# hupB, DNA-binding protein HU-beta, Pseudomonas putida [Q88KI7]

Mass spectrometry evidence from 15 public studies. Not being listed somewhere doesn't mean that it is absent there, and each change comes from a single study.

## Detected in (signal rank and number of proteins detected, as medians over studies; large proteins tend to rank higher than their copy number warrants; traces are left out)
- cultured cells	rank 57 of 2000 (14 studies, middle half 44 to 66)

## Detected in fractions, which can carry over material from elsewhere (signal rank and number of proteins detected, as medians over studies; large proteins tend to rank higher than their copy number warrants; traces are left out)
- cultured cells, membranes	rank 100 of 2400 (1 study)

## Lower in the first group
- 2-aminoethylphosphonate as sole phosphorus source vs low phosphate — membrane-enriched fraction of cultured Pseudomonas putida BIRD-1 ΔaepXVW mutant cells — 2.4× (n=3)
- 50 uM PQQ vs DMSO, start-phase culture — Pseudomonas putida KT2440 cells — 1.5× (n=4)
- acetate-evolved clone vs parental strain, both grown in 100 mM acetate — genome-reduced Pseudomonas putida KT2440 SEM1.4 cells grown on acetate minimal medium — 5.8× (n=4)